Coiled-coil domain-containing protein 7 (CCDC7), Homo sapiens [Q96M83]

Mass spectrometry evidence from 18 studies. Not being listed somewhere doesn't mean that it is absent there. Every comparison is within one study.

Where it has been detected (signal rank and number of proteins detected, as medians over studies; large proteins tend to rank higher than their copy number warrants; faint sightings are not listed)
* pancreatic stroma [no. 540 of 5300 (1 study)]
* C-33 A cells [no. 360 of 1400 (1 study)]
* decidua [no. 440 of 1900 (1 study)]
* exocrine pancreas parenchyma [no. 1200 of 5900 (1 study)]
* colon organoids [no. 1500 of 7500 (1 study)]
* testis [no. 1000 of 2000 (1 study)]
* transplanted colon organoids [no. 2100 of 6700 (1 study)]
* sperm [no. 1900 of 5000 (4 studies, 1500 to 2900)]
* melanoma [no. 2700 of 7300 (1 study)]
* heart left ventricle [no. 2100 of 4000 (2 studies, 1700 to 2600)]
* colon goblet cells [no. 2800 of 6800 (1 study)]
* MIA PaCa-2 cells [no. 4200 of 7000 (1 study)]
* SUM159PT cells [no. 5000 of 7200 (1 study)]

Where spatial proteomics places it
* nucleus [HEK293 cells]

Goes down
* human MM.1S multiple myeloma cells; E14 (1 µM, 18 h) vs DMSO: 1.6× (n=4)
* human SW620 colorectal adenocarcinoma cells vs human SW480 colorectal adenocarcinoma cells; SW620 vs SW480 cells: 1.4× (n=3)

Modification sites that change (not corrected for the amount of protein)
* S1327 phosphorylation (Q96M83): human RPE-1 retinal pigment epithelial cells; kinase-dead DYRK1A(K188R)-SFB vs wild-type DYRK1A-SFB overexpression: 1.9× lower (n=4)